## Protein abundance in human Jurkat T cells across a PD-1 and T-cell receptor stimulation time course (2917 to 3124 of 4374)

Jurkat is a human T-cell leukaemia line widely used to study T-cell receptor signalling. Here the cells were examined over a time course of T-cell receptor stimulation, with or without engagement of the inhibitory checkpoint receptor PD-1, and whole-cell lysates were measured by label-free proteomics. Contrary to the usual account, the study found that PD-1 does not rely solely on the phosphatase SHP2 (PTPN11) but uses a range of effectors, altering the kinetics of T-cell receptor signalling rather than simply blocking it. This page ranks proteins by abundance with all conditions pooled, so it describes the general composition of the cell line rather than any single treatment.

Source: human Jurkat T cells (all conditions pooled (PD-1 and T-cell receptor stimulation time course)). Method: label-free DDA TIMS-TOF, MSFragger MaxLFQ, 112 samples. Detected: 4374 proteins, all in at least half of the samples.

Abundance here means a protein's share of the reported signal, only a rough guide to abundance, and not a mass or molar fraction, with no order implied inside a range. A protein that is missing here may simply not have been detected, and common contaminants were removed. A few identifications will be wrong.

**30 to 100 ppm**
ABHD17B Alpha/beta hydrolase domain-containing protein 17B
ACAA2 3-ketoacyl-CoA thiolase, mitochondrial
AKT2 RAC-beta serine/threonine-protein kinase
ALDH6A1 Methylmalonate-semialdehyde/malonate-semialdehyde dehydrogenase [acylating], mitochondrial
AP3S1 AP-3 complex subunit sigma-1
AP4M1 AP-4 complex subunit mu-1
ARFGAP3 ADP-ribosylation factor GTPase-activating protein 3
ARL6IP4 ADP-ribosylation factor-like protein 6-interacting protein 4
ARL6IP5 PRA1 family protein 3
ASMTL Probable bifunctional dTTP/UTP pyrophosphatase/methyltransferase protein
ATXN7L3B Ataxin-7-like protein 3B
BCL10 B-cell lymphoma/leukemia 10
BRD7 Bromodomain-containing protein 7
BTF3 Transcription factor BTF3
C11orf54 Ester hydrolase C11orf54
C8orf33 UPF0488 protein C8orf33
CA8 Carbonic anhydrase-related protein
CASP7 Caspase-7
CCDC43 Coiled-coil domain-containing protein 43
CCNL1 Cyclin-L1
CDC16 Cell division cycle protein 16 homolog
CDK12 Cyclin-dependent kinase 12
CDK2AP1 Cyclin-dependent kinase 2-associated protein 1
CDKN2AIP CDKN2A-interacting protein
CFAP298 Cilia- and flagella-associated protein 298
CFAP36 Cilia- and flagella-associated protein 36
CHID1 Chitinase domain-containing protein 1
CHMP6 Charged multivesicular body protein 6
CHP1 Calcineurin B homologous protein 1
CINP Cyclin-dependent kinase 2-interacting protein
COLGALT1 Procollagen galactosyltransferase 1
COX6A1 Cytochrome c oxidase subunit 6A1, mitochondrial
CPOX Oxygen-dependent coproporphyrinogen-III oxidase, mitochondrial
CSNK1D Casein kinase I isoform delta
CTNNA1 Catenin alpha-1
CYB5R1 NADH-cytochrome b5 reductase 1
DBT Lipoamide acyltransferase component of branched-chain alpha-keto acid dehydrogenase complex, mitochondrial
DCTN6 Dynactin subunit 6
DCUN1D5 DCN1-like protein 5
DDX49 Probable ATP-dependent RNA helicase DDX49
DDX51 ATP-dependent RNA helicase DDX51
DECR1 2,4-dienoyl-CoA reductase [(3E)-enoyl-CoA-producing], mitochondrial
DEGS1 Sphingolipid delta(4)-desaturase DES1
DHX38 Pre-mRNA-splicing factor ATP-dependent RNA helicase PRP16
DHX40 Probable ATP-dependent RNA helicase DHX40
DNAAF10 Dynein axonemal assembly factor 10
DPP9 Dipeptidyl peptidase 9
ERBIN Erbin
ERLIN1 Erlin-1
EVC2 Limbin
FAR1 Fatty acyl-CoA reductase 1
FHL1 Four and a half LIM domains protein 1
FIBP Acidic fibroblast growth factor intracellular-binding protein
GBF1 Golgi-specific brefeldin A-resistance guanine nucleotide exchange factor 1
GNA15 Guanine nucleotide-binding protein subunit alpha-15
GNS N-acetylglucosamine-6-sulfatase
GSTM3 Glutathione S-transferase Mu 3
GTF3C2 General transcription factor 3C polypeptide 2
GTPBP10 GTP-binding protein 10
H1-4 Histone H1.4
HABP2 Factor VII-activating protease
HELZ Probable helicase with zinc finger domain
HSDL1 Inactive hydroxysteroid dehydrogenase-like protein 1
HSPA6 Heat shock 70 kDa protein 6
IMP4 U3 small nucleolar ribonucleoprotein protein IMP4
IRF2BPL Probable E3 ubiquitin-protein ligase IRF2BPL
IRGQ Immunity-related GTPase family Q protein
ITPR2 Inositol 1,4,5-trisphosphate-gated calcium channel ITPR2
KCTD12 BTB/POZ domain-containing protein KCTD12
KIF3C Kinesin-like protein KIF3C
KIN DNA/RNA-binding protein KIN17
KNSTRN Small kinetochore-associated protein
KTI12 Protein KTI12 homolog
LACTB Serine beta-lactamase-like protein LACTB, mitochondrial
LMNA Prelamin-A/C
MACROD1 ADP-ribose glycohydrolase MACROD1
MAGED1 Melanoma-associated antigen D1
MAP3K20 Mitogen-activated protein kinase kinase kinase 20
MAPKAPK3 MAP kinase-activated protein kinase 3
MAPRE3 Microtubule-associated protein RP/EB family member 3
MCUR1 Mitochondrial calcium uniporter regulator 1
METTL14 N(6)-adenosine-methyltransferase non-catalytic subunit METTL14
METTL2B tRNA N(3)-cytidine methyltransferase METTL2B
MIA3 Transport and Golgi organization protein 1 homolog
MIPEP Mitochondrial intermediate peptidase
MLEC Malectin
MOCS2 Molybdopterin synthase catalytic subunit
MPDU1 Mannose-P-dolichol utilization defect 1 protein
MRM3 rRNA methyltransferase 3, mitochondrial
MRPL40 Large ribosomal subunit protein mL40
MRPS24 Small ribosomal subunit protein uS3m
MT1X Metallothionein-1X
MTF2 Metal-response element-binding transcription factor 2
MTMR6 Phosphatidylinositol-3,5-bisphosphate 3-phosphatase MTMR6
MTPAP Poly(A) RNA polymerase, mitochondrial
MTR Methionine synthase
NACC1 Nucleus accumbens-associated protein 1
NANP N-acylneuraminate-9-phosphatase
NBEAL2 Neurobeachin-like protein 2
NCAPG2 Condensin-2 complex subunit G2
NCBP2 Nuclear cap-binding protein subunit 2
NCOR2 Nuclear receptor corepressor 2
NDUFAF2 NADH dehydrogenase [ubiquinone] 1 alpha subcomplex assembly factor 2
NDUFAF4 NADH dehydrogenase [ubiquinone] 1 alpha subcomplex assembly factor 4
NFATC3 Nuclear factor of activated T-cells, cytoplasmic 3
NGDN Neuroguidin
NOA1 Nitric oxide-associated protein 1
NOB1 RNA-binding protein NOB1
NOL11 Nucleolar protein 11
NOL9 Polynucleotide 5'-hydroxyl-kinase NOL9
NRBF2 Nuclear receptor-binding factor 2
NT5C 5'(3')-deoxyribonucleotidase, cytosolic type
NUCB1 Nucleobindin-1
NUP107 Nuclear pore complex protein Nup107
OGT UDP-N-acetylglucosamine--peptide N-acetylglucosaminyltransferase 110 kDa subunit
PAF1 RNA polymerase II-associated factor 1 homolog
PAIP1 Polyadenylate-binding protein-interacting protein 1
PDCD11 Protein RRP5 homolog
PEX11B Peroxisomal membrane protein 11B
PHF14 PHD finger protein 14
PLBD2 Putative phospholipase B-like 2
PNMA2 Paraneoplastic antigen Ma2
POLE DNA polymerase epsilon catalytic subunit A
PPP1R11 E3 ubiquitin-protein ligase PPP1R11
PRCP Lysosomal Pro-X carboxypeptidase
PRPF39 Pre-mRNA-processing factor 39
PSPH Phosphoserine phosphatase
PURA Transcriptional activator protein Pur-alpha
PYCR3 Pyrroline-5-carboxylate reductase 3
RAB3GAP2 Rab3 GTPase-activating protein non-catalytic subunit
RABGGTA Geranylgeranyl transferase type-2 subunit alpha
RABL6 Rab-like protein 6
RASA2 Ras GTPase-activating protein 2
RBBP5 Retinoblastoma-binding protein 5
RBM15 RNA-binding protein 15
RCSD1 CapZ-interacting protein
REXO4 RNA exonuclease 4
RNASEH2B Ribonuclease H2 subunit B
RNF126 E3 ubiquitin-protein ligase RNF126
RPP40 Ribonuclease P protein subunit p40
RPRD1A Regulation of nuclear pre-mRNA domain-containing protein 1A
RPS4Y1 Small ribosomal subunit protein eS4, Y isoform 1
RRP8 Ribosomal RNA-processing protein 8
RSL24D1 Probable ribosome biogenesis protein RLP24
SAAL1 Protein SAAL1
SCAF8 SR-related and CTD-associated factor 8
SCNM1 Sodium channel modifier 1
SCPEP1 Retinoid-inducible serine carboxypeptidase
SCYL2 SCY1-like protein 2
SEC16A Protein transport protein Sec16A
SETDB1 Histone-lysine N-methyltransferase SETDB1
SHC1 SHC-transforming protein 1
SHPK Sedoheptulokinase
SMARCA2 SWI/SNF-related matrix-associated actin-dependent regulator of chromatin subfamily A member 2
SMC5 Structural maintenance of chromosomes protein 5
SMCHD1 Structural maintenance of chromosomes flexible hinge domain-containing protein 1
SNAP29 Synaptosomal-associated protein 29
SNUPN Snurportin-1
SORT1 Sortilin
SPR Sepiapterin reductase
SQSTM1 Sequestosome-1
SSBP2 Single-stranded DNA-binding protein 2
STAT5B Signal transducer and activator of transcription 5B
SULT1A1 Sulfotransferase 1A1
SURF2 Surfeit locus protein 2
TAP2 Antigen peptide transporter 2
TBP TATA-box-binding protein
TENT4B Terminal nucleotidyltransferase 4B
TEX10 Testis-expressed protein 10
THNSL1 Threonine synthase-like 1
TIMELESS Protein timeless homolog
TIMM23 Mitochondrial import inner membrane translocase subunit Tim23
TLE5 TLE family member 5
TMEM263 Transmembrane protein 263
TMEM70 Transmembrane protein 70, mitochondrial
TMX3 Protein disulfide-isomerase TMX3
TOM1 Target of Myb1 membrane trafficking protein
TPX2 Targeting protein for Xklp2
TRIAP1 TP53-regulated inhibitor of apoptosis 1
TRIM26 Tripartite motif-containing protein 26
TRMT1L tRNA (guanine(27)-N(2))-dimethyltransferase
TRUB1 Pseudouridylate synthase TRUB1
TSC2 Tuberin
TTC33 Tetratricopeptide repeat protein 33
TUSC3 Dolichyl-diphosphooligosaccharide--protein glycosyltransferase subunit TUSC3
TWF1 Twinfilin-1
UBE2D3 Ubiquitin-conjugating enzyme E2 D3
UBE2H Ubiquitin-conjugating enzyme E2 H
UBE2Z Ubiquitin-conjugating enzyme E2 Z
UBR5 E3 ubiquitin-protein ligase UBR5
USP36 Ubiquitin carboxyl-terminal hydrolase 36
VAC14 Protein VAC14 homolog
VCPIP1 Deubiquitinating protein VCPIP1
VIPAS39 Spermatogenesis-defective protein 39 homolog
VPS45 Vacuolar protein sorting-associated protein 45
VPS51 Vacuolar protein sorting-associated protein 51 homolog
WAC WW domain-containing adapter protein with coiled-coil
WDFY1 WD repeat and FYVE domain-containing protein 1
WDR89 WD repeat-containing protein 89
WNK1 Serine/threonine-protein kinase WNK1
YIF1B Protein YIF1B
YTHDC1 YTH domain-containing protein 1
ZC3H13 Zinc finger CCCH domain-containing protein 13
ZC3HC1 Zinc finger C3HC-type protein 1
ZGPAT Zinc finger CCCH-type with G patch domain-containing protein
ZMYM2 Zinc finger MYM-type protein 2
ZMYM4 Zinc finger MYM-type protein 4
ZNG1F Zinc-regulated GTPase metalloprotein activator 1F